**CHLRE_06g308450v5 (Uncharacterized protein) in Chlamydomonas reinhardtii**

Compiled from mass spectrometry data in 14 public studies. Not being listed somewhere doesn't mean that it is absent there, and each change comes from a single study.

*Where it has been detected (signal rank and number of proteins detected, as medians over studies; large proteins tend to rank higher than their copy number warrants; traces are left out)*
- cultured cells	no. 1400 of 2800 (13 studies, middle half 1100 to 1700)

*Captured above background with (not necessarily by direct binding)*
- anti-HA pull-downs from Chlamydomonas reinhardtii cells; HA-tagged uL5 pull-down (chloramphenicol) vs untagged control pull-down: 6.6× (n=3)
- anti-HA pull-downs from Chlamydomonas reinhardtii cells; HA-tagged uS3 pull-down (chloramphenicol) vs wild-type untagged control pull-down: 20× (n=3)

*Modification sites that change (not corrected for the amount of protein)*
- S38 phosphorylation (CHLRE_06g308450v5): Chlamydomonas reinhardtii cells grown photoautotrophically in TP medium (strains CC-124, CC-125 and CC-4375 IFT46::YFP); high light for 24 h vs normal light: 4.4× higher (n=12)